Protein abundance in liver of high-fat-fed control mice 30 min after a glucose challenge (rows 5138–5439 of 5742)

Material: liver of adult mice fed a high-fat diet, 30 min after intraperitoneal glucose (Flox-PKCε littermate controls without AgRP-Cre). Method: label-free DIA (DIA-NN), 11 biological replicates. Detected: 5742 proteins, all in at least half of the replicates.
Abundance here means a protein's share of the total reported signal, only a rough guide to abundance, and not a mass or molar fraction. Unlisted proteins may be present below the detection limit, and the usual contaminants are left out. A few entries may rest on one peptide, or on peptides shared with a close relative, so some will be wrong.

Phosphofurin acidic cluster sorting protein 1 (Pacs1): 2 ppm, detected in 8 of 11; Ecto-ADP-ribosyltransferase 3 (Art3): 2 ppm, detected in 8 of 11; AT-rich interactive domain-containing protein 1A (Arid1a): 2 ppm, detected in 8 of 11; Antiviral innate immune response effector IFIT1 (Ifit1): 2 ppm, detected in 7 of 11; Coilin (Coil): 2 ppm, detected in 7 of 11; Nitric oxide synthase-interacting protein (Nosip): 2 ppm, detected in 8 of 11; Neurobeachin-like protein 2 (Nbeal2): 2 ppm, detected in 8 of 11; Something about silencing protein 10 (Utp3): 2 ppm, detected in 8 of 11; AP-4 complex subunit sigma-1 (Ap4s1): 2 ppm, detected in 8 of 11; SWI/SNF-related matrix-associated actin-dependent regulator of chromatin subfamily D member 2 (Smarcd2): 2 ppm, detected in 8 of 11; RNA polymerase-associated protein CTR9 homolog (Ctr9): 2 ppm, detected in 8 of 11; KN motif and ankyrin repeat domains 1 (Kank1): 2 ppm, detected in 8 of 11; Tsukushi (Tsku): 2 ppm, detected in 8 of 11; InaD-like protein (Patj): 2 ppm, detected in 8 of 11; Rho GTPase-activating protein 45 (Arhgap45): 2 ppm, detected in 8 of 11; Dual specificity mitogen-activated protein kinase kinase 5 (Map2k5): 2 ppm, detected in 7 of 11; Eukaryotic initiation factor 4A-III (Eif4a3): 1.9 ppm, detected in 8 of 11; Adiponectin receptor protein 2 (Adipor2): 1.9 ppm, detected in 8 of 11; Pseudouridylate synthase 1 homolog (Pus1): 1.9 ppm, detected in 7 of 11; Igkv8-24: 1.9 ppm, detected in 8 of 11; Probable phospholipid-transporting ATPase IIB (Atp9b): 1.9 ppm, detected in 8 of 11; Coenzyme Q-binding protein COQ10 homolog B, mitochondrial (Coq10b): 1.9 ppm, detected in 8 of 11; CLIP-associating protein 1 (Clasp1): 1.9 ppm, detected in 8 of 11; ALS2 C-terminal-like protein (Als2cl): 1.9 ppm, detected in 8 of 11; Protein FAM151B (Fam151b): 1.9 ppm, detected in 7 of 11.
Integrator complex subunit 10 (Ints10): 1.9 ppm, detected in 8 of 11; Diacylglycerol lipase-beta (Daglb): 1.9 ppm, detected in 8 of 11; General transcription factor IIH subunit 2 (Gtf2h2): 1.9 ppm, detected in 8 of 11; Unconventional prefoldin RPB5 interactor (Uri1): 1.9 ppm, detected in 8 of 11; Laminin subunit alpha-5 (Lama5): 1.9 ppm, detected in 8 of 11; Nucleotide sugar transporter SLC35D2 (Slc35d2): 1.9 ppm, detected in 6 of 11; Endosomal/lysosomal proton channel TMEM175 (Tmem175): 1.9 ppm, detected in 8 of 11; Heparan sulfate 2-O-sulfotransferase 1 (Hs2st1): 1.9 ppm, detected in 8 of 11; Biorientation of chromosomes in cell division protein 1-like 1 (Bod1l): 1.9 ppm, detected in 8 of 11; Ankyrin repeat domain-containing protein 46 (Ankrd46): 1.9 ppm, detected in 7 of 11; Collagen alpha-1(XII) chain (Col12a1): 1.9 ppm, detected in 8 of 11; Activity-dependent neuroprotector homeobox protein (Adnp): 1.9 ppm, detected in 8 of 11; Heatr1: 1.9 ppm, detected in 8 of 11; Attractin (Atrn): 1.9 ppm, detected in 8 of 11; SWI/SNF-related matrix-associated actin-dependent regulator of chromatin subfamily A member 4 (Smarca4): 1.9 ppm, detected in 9 of 11; Large neutral amino acids transporter small subunit 1 (Slc7a5): 1.9 ppm, detected in 7 of 11; Protein arginine N-methyltransferase 7 (Prmt7): 1.9 ppm, detected in 8 of 11; Decapping and exoribonuclease protein (Dxo): 1.9 ppm, detected in 8 of 11; Ankyrin repeat and SOCS box protein 6 (Asb6): 1.9 ppm, detected in 7 of 11; Ubiquitin carboxyl-terminal hydrolase 25 (Usp25): 1.9 ppm, detected in 7 of 11; Beta-1,4-galactosyltransferase 7 (B4galt7): 1.9 ppm, detected in 8 of 11; Dynein light chain Tctex-type 3 (Dynlt3): 1.9 ppm, detected in 8 of 11; Transmembrane protein 41B (Tmem41b): 1.9 ppm, detected in 8 of 11; Dedicator of cytokinesis protein 1 (Dock1): 1.9 ppm, detected in 8 of 11; Spermine synthase (Sms): 1.9 ppm, detected in 9 of 11.
Mediator of RNA polymerase II transcription subunit 4 (Med4): 1.8 ppm, detected in 7 of 11; TBC1 domain family member 2B (Tbc1d2b): 1.8 ppm, detected in 8 of 11; tRNA pseudouridine synthase-like 1 (Pusl1): 1.8 ppm, detected in 6 of 11; Integrator complex assembly factor BRAT1 (Brat1): 1.8 ppm, detected in 8 of 11; Ceramide-1-phosphate transfer protein (Cptp): 1.8 ppm, detected in 7 of 11; CMP-N-acetylneuraminate-beta-galactosamide-alpha-2,3-sialyltransferase 1 (St3gal1): 1.8 ppm, detected in 8 of 11; Armadillo-like helical domain-containing protein 3 (Armh3): 1.8 ppm, detected in 6 of 11; Docking protein 2 (Dok2): 1.8 ppm, detected in 6 of 11; Guanine nucleotide exchange factor VAV2 (Vav2): 1.8 ppm, detected in 8 of 11; RNA polymerase II subunit A C-terminal domain phosphatase (Ctdp1): 1.8 ppm, detected in 7 of 11; Small integral membrane protein 7 (Smim7): 1.8 ppm, detected in 7 of 11; DNA replication licensing factor MCM7 (Mcm7): 1.8 ppm, detected in 8 of 11; Tetraspanin-14 (Tspan14): 1.8 ppm, detected in 8 of 11; Beta-adrenergic receptor kinase 1 (Grk2): 1.8 ppm, detected in 8 of 11; Lysosomal dipeptide transporter MFSD1 (Mfsd1): 1.8 ppm, detected in 8 of 11; Dedicator of cytokinesis protein 8 (Dock8): 1.8 ppm, detected in 8 of 11; Phosducin-like protein (Pdcl): 1.8 ppm, detected in 8 of 11; Vascular cell adhesion protein 1 (Vcam1): 1.8 ppm, detected in 8 of 11; RalBP1-associated Eps domain-containing protein 2 (Reps2): 1.8 ppm, detected in 8 of 11; Thyrotroph embryonic factor (Tef): 1.8 ppm, detected in 8 of 11; Lysine-specific demethylase 3B (Kdm3b): 1.8 ppm, detected in 8 of 11; AT-rich interactive domain-containing protein 5B (Arid5b): 1.8 ppm, detected in 8 of 11; Ral GTPase-activating protein subunit beta (Ralgapb): 1.8 ppm, detected in 8 of 11; DCN1-like protein 2 (Dcun1d2): 1.8 ppm, detected in 8 of 11; Gm4787: 1.8 ppm, detected in 6 of 11.
PCI domain-containing protein 2 (Pcid2): 1.8 ppm, detected in 8 of 11; Caspase-1 (Casp1): 1.8 ppm, detected in 7 of 11; Methionine aminopeptidase 1D, mitochondrial (Metap1d): 1.8 ppm, detected in 8 of 11; Probable RNA-binding protein EIF1AD (Eif1ad): 1.8 ppm, detected in 8 of 11; Eukaryotic translation initiation factor 1b (Eif1b): 1.8 ppm, detected in 8 of 11; F-actin-uncapping protein LRRC16A (Carmil1): 1.8 ppm, detected in 8 of 11; Histone chaperone ASF1A (Asf1a): 1.8 ppm, detected in 8 of 11; Small conductance calcium-activated potassium channel protein 2 (Kcnn2): 1.8 ppm, detected in 8 of 11; Ankyrin repeat domain-containing protein SOWAHC (Sowahc): 1.8 ppm, detected in 8 of 11; Zinc finger matrin-type protein 2 (Zmat2): 1.8 ppm, detected in 8 of 11; UDP-N-acetylglucosamine transferase subunit ALG14 (Alg14): 1.8 ppm, detected in 8 of 11; Ankyrin repeat domain-containing protein 40 (Ankrd40): 1.7 ppm, detected in 7 of 11; Protein arginine N-methyltransferase 9 (Prmt9): 1.7 ppm, detected in 8 of 11; Tor2a: 1.7 ppm, detected in 7 of 11; Probable ATP-dependent RNA helicase DHX40 (Dhx40): 1.7 ppm, detected in 8 of 11; SUN domain-containing protein 2 (Sun2): 1.7 ppm, detected in 7 of 11; Immunoglobulin kappa variable 1-135 (Igkv1-135): 1.7 ppm, detected in 6 of 11; Rasal2: 1.7 ppm, detected in 8 of 11; Glycolipid transfer protein (Gltp): 1.7 ppm, detected in 8 of 11; Oxidized purine nucleoside triphosphate hydrolase (Nudt1): 1.7 ppm, detected in 8 of 11; E3 ubiquitin-protein ligase LRSAM1 (Lrsam1): 1.7 ppm, detected in 9 of 11; Telomerase protein component 1 (Tep1): 1.7 ppm, detected in 8 of 11; Golgi phosphoprotein 3-like (Golph3l): 1.7 ppm, detected in 8 of 11; Laminin subunit gamma-3 (Lamc3): 1.7 ppm, detected in 6 of 11; Double-stranded RNA-specific adenosine deaminase (Adar): 1.7 ppm, detected in 8 of 11.
Leucine-rich repeat-containing protein 58 (Lrrc58): 1.7 ppm, detected in 8 of 11; Lysophosphatidylcholine acyltransferase 2 (Lpcat2): 1.7 ppm, detected in 8 of 11; Uhrf1bp1: 1.7 ppm, detected in 8 of 11; Nuclear cap-binding protein subunit 3 (Ncbp3): 1.7 ppm, detected in 8 of 11; Seipin (Bscl2): 1.7 ppm, detected in 8 of 11; Guanine nucleotide exchange factor subunit RIC1 (Ric1): 1.7 ppm, detected in 7 of 11; Lysosomal cholesterol signaling protein (Gpr155): 1.7 ppm, detected in 8 of 11; Autophagy-related protein 2 homolog B (Atg2b): 1.7 ppm, detected in 8 of 11; Fasciculation and elongation protein zeta-2 (Fez2): 1.6 ppm, detected in 6 of 11; Adenylate cyclase type 9 (Adcy9): 1.6 ppm, detected in 8 of 11; Exonuclease 3'-5' domain-containing protein 2 (Exd2): 1.6 ppm, detected in 6 of 11; Beta-1,3-galactosyltransferase 6 (B3galt6): 1.6 ppm, detected in 8 of 11; Bromodomain-containing protein 4 (Brd4): 1.6 ppm, detected in 8 of 11; Cytoplasmic polyadenylation element-binding protein 4 (Cpeb4): 1.6 ppm, detected in 8 of 11; Hectd4: 1.6 ppm, detected in 8 of 11; Hepatocyte growth factor-like protein (Mst1): 1.6 ppm, detected in 8 of 11; Ighv4-1: 1.6 ppm, detected in 6 of 11; Tubulin beta-4A chain (Tubb4a): 1.6 ppm, detected in 7 of 11; mRNA-decapping enzyme 1A (Dcp1a): 1.6 ppm, detected in 8 of 11; Protein bicaudal D homolog 2 (Bicd2): 1.6 ppm, detected in 8 of 11; SAM and SH3 domain-containing protein 1 (Sash1): 1.6 ppm, detected in 8 of 11; Disintegrin and metalloproteinase domain-containing protein 9 (Adam9): 1.6 ppm, detected in 8 of 11; Alpha-1-acid glycoprotein 2 (Orm2): 1.6 ppm, detected in 8 of 11; N-acetylglucosamine-1-phosphodiester alpha-N-acetylglucosaminidase (Nagpa): 1.6 ppm, detected in 6 of 11; Exportin-4 (Xpo4): 1.6 ppm, detected in 7 of 11.
tRNA-dihydrouridine(20) synthase [NAD(P)+]-like (Dus2): 1.6 ppm, detected in 8 of 11; Protein phosphatase 1 regulatory subunit 37 (Ppp1r37): 1.6 ppm, detected in 7 of 11; All trans-polyprenyl-diphosphate synthase PDSS2 (Pdss2): 1.6 ppm, detected in 7 of 11; Adhesion G protein-coupled receptor E5 (Adgre5): 1.6 ppm, detected in 7 of 11; Centrosomal protein of 170 kDa protein B (Cep170b): 1.6 ppm, detected in 8 of 11; General transcription factor IIE subunit 2 (Gtf2e2): 1.6 ppm, detected in 8 of 11; Ighv2-9-1: 1.6 ppm, detected in 8 of 11; Centrin-2 (Cetn2): 1.6 ppm, detected in 7 of 11; Death-inducer obliterator 1 (Dido1): 1.6 ppm, detected in 8 of 11; SOSS complex subunit C (Inip): 1.6 ppm, detected in 8 of 11; Membralin (Tmem259): 1.5 ppm, detected in 6 of 11; Insulin-like growth factor 2 mRNA-binding protein 3 (Igf2bp3): 1.5 ppm, detected in 6 of 11; Dipeptidyl peptidase 8 (Dpp8): 1.5 ppm, detected in 8 of 11; pre-rRNA 2'-O-ribose RNA methyltransferase FTSJ3 (Ftsj3): 1.5 ppm, detected in 7 of 11; Sharpin (Sharpin): 1.5 ppm, detected in 8 of 11; Saccharopine dehydrogenase-like oxidoreductase (Sccpdh): 1.5 ppm, detected in 8 of 11; CTD small phosphatase-like protein 2 (Ctdspl2): 1.5 ppm, detected in 8 of 11; Integrator complex subunit 9 (Ints9): 1.5 ppm, detected in 8 of 11; Yars: 1.5 ppm, detected in 7 of 11; Tumor protein p53-inducible protein 11 (Trp53i11): 1.5 ppm, detected in 6 of 11; Vacuolar fusion protein MON1 homolog A (Mon1a): 1.5 ppm, detected in 6 of 11; Frizzled-7 (Fzd7): 1.5 ppm, detected in 8 of 11; JmjC domain-containing protein 8 (Jmjd8): 1.5 ppm, detected in 7 of 11; Dedicator of cytokinesis protein 4 (Dock4): 1.5 ppm, detected in 8 of 11; Ral guanine nucleotide dissociation stimulator-like 2 (Rgl2): 1.5 ppm, detected in 7 of 11.
FHF complex subunit HOOK-interacting protein 1B (Fhip1b): 1.5 ppm, detected in 7 of 11; N4bp2: 1.5 ppm, detected in 8 of 11; Mitochondrial adenyl nucleotide antiporter SLC25A24 (Slc25a24): 1.5 ppm, detected in 8 of 11; Torsin-3A (Tor3a): 1.5 ppm, detected in 8 of 11; G patch domain-containing protein 2-like (Gpatch2l): 1.5 ppm, detected in 6 of 11; tRNA (cytidine(32)/guanosine(34)-2'-O)-methyltransferase (Ftsj1): 1.5 ppm, detected in 8 of 11; Sodium/hydrogen exchanger 1 (Slc9a1): 1.5 ppm, detected in 8 of 11; 45 kDa calcium-binding protein (Sdf4): 1.5 ppm, detected in 8 of 11; Thyroxine-binding globulin (Serpina7): 1.5 ppm, detected in 7 of 11; Serine/threonine-protein kinase 16 (Stk16): 1.5 ppm, detected in 8 of 11; 28S rRNA (uridine-N(3))-methyltransferase (Spout1): 1.5 ppm, detected in 8 of 11; Band 4.1-like protein 4B (Epb41l4b): 1.5 ppm, detected in 8 of 11; Mediator of RNA polymerase II transcription subunit 30 (Med30): 1.5 ppm, detected in 8 of 11; Pre-mRNA-splicing factor ISY1 homolog (Isy1): 1.5 ppm, detected in 8 of 11; Mitogen-activated protein kinase kinase kinase 20 (Map3k20): 1.5 ppm, detected in 6 of 11; tRNA (cytosine(72)-C(5))-methyltransferase NSUN6 (Nsun6): 1.5 ppm, detected in 7 of 11; Mast cell carboxypeptidase A (Cpa3): 1.4 ppm, detected in 6 of 11; Pleckstrin homology domain-containing family A member 7 (Plekha7): 1.4 ppm, detected in 8 of 11; Rho guanine nucleotide exchange factor 16 (Arhgef16): 1.4 ppm, detected in 6 of 11; Interferon-gamma-inducible GTPase 10 (Gm12250): 1.4 ppm, detected in 8 of 11; Splicing factor ESS-2 homolog (Ess2): 1.4 ppm, detected in 7 of 11; Plakophilin-4 (Pkp4): 1.4 ppm, detected in 8 of 11; Phostensin (Ppp1r18): 1.4 ppm, detected in 6 of 11; Microtubule-associated protein 1 light chain 3 alpha (Map1lc3a): 1.4 ppm, detected in 8 of 11; Germinal-center associated nuclear protein (Mcm3ap): 1.4 ppm, detected in 8 of 11.
Spatacsin (Spg11): 1.4 ppm, detected in 8 of 11; Sorting nexin-30 (Snx30): 1.4 ppm, detected in 7 of 11; Replication factor C subunit 1 (Rfc1): 1.4 ppm, detected in 8 of 11; Kelch domain-containing protein 4 (Klhdc4): 1.4 ppm, detected in 9 of 11; 3-phosphoinositide-dependent protein kinase 1 (Pdpk1): 1.4 ppm, detected in 6 of 11; CYFIP-related Rac1 interactor A (Cyria): 1.4 ppm, detected in 8 of 11; Protein virilizer homolog (Virma): 1.4 ppm, detected in 6 of 11; Musculoskeletal embryonic nuclear protein 1 (Mustn1): 1.4 ppm, detected in 7 of 11; Ankyrin repeat domain-containing protein 17 (Ankrd17): 1.4 ppm, detected in 8 of 11; Signal-induced proliferation-associated protein 1 (Sipa1): 1.4 ppm, detected in 9 of 11; Disks large homolog 5 (Dlg5): 1.4 ppm, detected in 7 of 11; Partitioning defective 3 homolog B (Pard3b): 1.4 ppm, detected in 7 of 11; Neuropilin-1 (Nrp1): 1.4 ppm, detected in 7 of 11; Igkv19-93: 1.4 ppm, detected in 6 of 11; Methyl-CpG-binding domain protein 1 (Mbd1): 1.4 ppm, detected in 7 of 11; Dmrtc1b: 1.4 ppm, detected in 8 of 11; Protein FAM185A (Fam185a): 1.4 ppm, detected in 8 of 11; Interferon regulatory factor 2-binding protein 2 (Irf2bp2): 1.4 ppm, detected in 9 of 11; Phospholipid-transporting ATPase ABCA3 (Abca3): 1.4 ppm, detected in 7 of 11; C-type lectin domain family 14 member A (Clec14a): 1.4 ppm, detected in 7 of 11; Serine/threonine-protein kinase SIK3 (Sik3): 1.4 ppm, detected in 6 of 11; Cyclin-T2 (Ccnt2): 1.4 ppm, detected in 8 of 11; Ribosome biogenesis protein WDR12 (Wdr12): 1.4 ppm, detected in 6 of 11; Transducin beta-like protein 3 (Tbl3): 1.4 ppm, detected in 7 of 11; Integral membrane protein GPR180 (Gpr180): 1.4 ppm, detected in 7 of 11.
Peptidyl-prolyl cis-trans isomerase-like 4 (Ppil4): 1.4 ppm, detected in 7 of 11; Sodium/bile acid cotransporter 5 (Slc10a5): 1.4 ppm, detected in 8 of 11; Unconventional myosin-Vb (Myo5b): 1.4 ppm, detected in 8 of 11; Protein cordon-bleu (Cobl): 1.4 ppm, detected in 8 of 11; Transmembrane protein 201 (Tmem201): 1.4 ppm, detected in 7 of 11; Carboxypeptidase D (Cpd): 1.4 ppm, detected in 8 of 11; Prostaglandin F2 receptor negative regulator (Ptgfrn): 1.4 ppm, detected in 8 of 11; Mitochondrial ribosome-associated GTPase 1 (Mtg1): 1.4 ppm, detected in 8 of 11; N-acetylglucosaminyl-phosphatidylinositol de-N-acetylase (Pigl): 1.4 ppm, detected in 8 of 11; Neutrophil cytosol factor 4 (Ncf4): 1.3 ppm, detected in 7 of 11; Distal membrane-arm assembly complex protein 2 (Dmac2): 1.3 ppm, detected in 6 of 11; Sodium-dependent phosphate transporter 2 (Slc20a2): 1.3 ppm, detected in 7 of 11; Fibrillin-1 (Fbn1): 1.3 ppm, detected in 8 of 11; Ubiquitin carboxyl-terminal hydrolase 2 (Usp2): 1.3 ppm, detected in 8 of 11; SUN domain-containing protein 1 (Sun1): 1.3 ppm, detected in 7 of 11; GrpE protein homolog 2, mitochondrial (Grpel2): 1.3 ppm, detected in 6 of 11; Transforming growth factor-beta receptor-associated protein 1 (Tgfbrap1): 1.3 ppm, detected in 8 of 11; Integrin alpha-9 (Itga9): 1.3 ppm, detected in 8 of 11; NEDD4-like E3 ubiquitin-protein ligase WWP2 (Wwp2): 1.3 ppm, detected in 8 of 11; Ubiquitin conjugation factor E4 B (Ube4b): 1.3 ppm, detected in 6 of 11; Rho GTPase-activating protein 21 (Arhgap21): 1.3 ppm, detected in 8 of 11; Bone marrow proteoglycan (Prg2): 1.3 ppm, detected in 6 of 11; DmX-like protein 1 (Dmxl1): 1.3 ppm, detected in 7 of 11; Presenilin-2 (Psen2): 1.3 ppm, detected in 6 of 11; E3 ubiquitin-protein ligase RING2 (Rnf2): 1.3 ppm, detected in 6 of 11.
18S rRNA (guanine-N(7))-methyltransferase (Bud23): 1.3 ppm, detected in 6 of 11; Ankyrin repeat domain-containing protein 49 (Ankrd49): 1.3 ppm, detected in 8 of 11; Guanine nucleotide exchange protein SMCR8 (Smcr8): 1.3 ppm, detected in 7 of 11; Golgi-associated plant pathogenesis-related protein 1 (Glipr2): 1.3 ppm, detected in 8 of 11; RING finger protein 214 (Rnf214): 1.3 ppm, detected in 8 of 11; Sult5a1: 1.3 ppm, detected in 7 of 11; Ribonuclease P protein subunit p20 (Pop7): 1.3 ppm, detected in 8 of 11; Calcium uptake protein 2, mitochondrial (Micu2): 1.3 ppm, detected in 8 of 11; Nucleolar complex protein 2 homolog (Noc2l): 1.3 ppm, detected in 8 of 11; Ubiquitin thioesterase OTU1 (Yod1): 1.3 ppm, detected in 7 of 11; DENN domain-containing protein 1A (Dennd1a): 1.3 ppm, detected in 6 of 11; Macrophage colony-stimulating factor 1 receptor (Csf1r): 1.3 ppm, detected in 6 of 11; Tyrosine-protein kinase Yes (Yes1): 1.3 ppm, detected in 8 of 11; 2-(3-amino-3-carboxypropyl)histidine synthase subunit 2 (Dph2): 1.3 ppm, detected in 8 of 11; Protein FAM219B (Fam219b): 1.3 ppm, detected in 8 of 11; Metallothionein-1 (Mt1): 1.3 ppm, detected in 8 of 11; GRB10-interacting GYF protein 1 (Gigyf1): 1.3 ppm, detected in 7 of 11; Glucagon receptor (Gcgr): 1.3 ppm, detected in 8 of 11; General transcription factor 3C polypeptide 1 (Gtf3c1): 1.3 ppm, detected in 8 of 11; Trim12c: 1.3 ppm, detected in 8 of 11; ATP-dependent RNA helicase DDX24 (Ddx24): 1.3 ppm, detected in 8 of 11; DNA mismatch repair protein Msh6 (Msh6): 1.2 ppm, detected in 7 of 11; CDK-activating kinase assembly factor MAT1 (Mnat1): 1.2 ppm, detected in 8 of 11; Homer protein homolog 2 (Homer2): 1.2 ppm, detected in 7 of 11; Golgi pH regulator (Gpr89): 1.2 ppm, detected in 8 of 11.
Insulin-like growth factor-binding protein 3 (Igfbp3): 1.2 ppm, detected in 8 of 11; Cutal: 1.2 ppm, detected in 8 of 11; Small subunit processome component 20 homolog (Utp20): 1.2 ppm, detected in 7 of 11; Small integral membrane protein 14 (Smim14): 1.2 ppm, detected in 7 of 11; DnaJ homolog subfamily A member 4 (Dnaja4): 1.2 ppm, detected in 6 of 11; Ubiquitin carboxyl-terminal hydrolase 3 (Usp3): 1.2 ppm, detected in 6 of 11; CCAAT/enhancer-binding protein zeta (Cebpz): 1.2 ppm, detected in 6 of 11; Spata5l1: 1.2 ppm, detected in 8 of 11; Tyrosine-protein phosphatase non-receptor type 3 (Ptpn3): 1.2 ppm, detected in 7 of 11; Cyclin-dependent kinase 7 (Cdk7): 1.2 ppm, detected in 8 of 11; tRNA N(3)-cytidine methyltransferase METTL2 (Mettl2): 1.2 ppm, detected in 8 of 11; Dip2c: 1.2 ppm, detected in 6 of 11; Transcriptional repressor NF-X1 (Nfx1): 1.2 ppm, detected in 7 of 11; Mediator of RNA polymerase II transcription subunit 9 (Med9): 1.2 ppm, detected in 8 of 11; Endoribonuclease Dicer (Dicer1): 1.2 ppm, detected in 8 of 11; Purkinje cell protein 4-like protein 1 (Pcp4l1): 1.2 ppm, detected in 6 of 11; Transducin-like enhancer protein 3 (Tle3): 1.2 ppm, detected in 7 of 11; Ubiquitin-conjugating enzyme E2 E2 (Ube2e2): 1.2 ppm, detected in 8 of 11; E3 ubiquitin-protein ligase RNF10 (Rnf10): 1.2 ppm, detected in 6 of 11; mRNA-capping enzyme (Rngtt): 1.2 ppm, detected in 7 of 11; Cerebral cavernous malformations protein 2 homolog (Ccm2): 1.2 ppm, detected in 7 of 11; High affinity cAMP-specific and IBMX-insensitive 3',5'-cyclic phosphodiesterase 8A (Pde8a): 1.2 ppm, detected in 8 of 11; Arf-GAP with coiled-coil, ANK repeat and PH domain-containing protein 2 (Acap2): 1.2 ppm, detected in 8 of 11; M-phase phosphoprotein 6 (Mphosph6): 1.2 ppm, detected in 8 of 11; Inositol polyphosphate-5-phosphatase A (Inpp5a): 1.2 ppm, detected in 8 of 11.
Sterile alpha motif domain-containing protein 9-like (Samd9l): 1.2 ppm, detected in 8 of 11; Serine incorporator 1 (Serinc1): 1.2 ppm, detected in 7 of 11; Putative pre-mRNA-splicing factor ATP-dependent RNA helicase DHX32 (Dhx32): 1.2 ppm, detected in 8 of 11; E3 ubiquitin-protein ligase makorin-1 (Mkrn1): 1.2 ppm, detected in 8 of 11; Alpha-L-iduronidase (Idua): 1.1 ppm, detected in 7 of 11; 3',5'-cyclic-AMP phosphodiesterase 4C (Pde4c): 1.1 ppm, detected in 6 of 11; Retinoblastoma-binding protein 5 (Rbbp5): 1.1 ppm, detected in 7 of 11; Protein FRA10AC1 homolog (Fra10ac1): 1.1 ppm, detected in 8 of 11; R3hdm1: 1.1 ppm, detected in 7 of 11; E3 ubiquitin-protein ligase Hakai (Cbll1): 1.1 ppm, detected in 7 of 11; Set1/Ash2 histone methyltransferase complex subunit ASH2 (Ash2l): 1.1 ppm, detected in 7 of 11; Diacylglycerol kinase theta (Dgkq): 1.1 ppm, detected in 7 of 11; Wolframin (Wfs1): 1.1 ppm, detected in 6 of 11; Receptor-type tyrosine-protein phosphatase gamma (Ptprg): 1.1 ppm, detected in 7 of 11; Mediator of RNA polymerase II transcription subunit 1 (Med1): 1.1 ppm, detected in 8 of 11; Formin-binding protein 4 (Fnbp4): 1.1 ppm, detected in 7 of 11; Syntaxin-2 (Stx2): 1.1 ppm, detected in 8 of 11; WD repeat-containing protein 20 (Wdr20): 1.1 ppm, detected in 8 of 11; Fibronectin type III domain-containing protein 3B (Fndc3b): 1.1 ppm, detected in 6 of 11; Transcription factor Sp3 (Sp3): 1.1 ppm, detected in 8 of 11; BAG family molecular chaperone regulator 2 (Bag2): 1.1 ppm, detected in 8 of 11; Protein tyrosine phosphatase domain-containing protein 1 (Ptpdc1): 1.1 ppm, detected in 6 of 11; Ribosomal protein S6 kinase delta-1 (Rps6kc1): 1.1 ppm, detected in 8 of 11; GON-4-like protein (Gon4l): 1.1 ppm, detected in 8 of 11; G kinase-anchoring protein 1 (Gkap1): 1.1 ppm, detected in 8 of 11.
Patatin-like phospholipase domain-containing protein 7 (Pnpla7): 1.1 ppm, detected in 8 of 11; mRNA export factor GLE1 (Gle1): 1.1 ppm, detected in 7 of 11.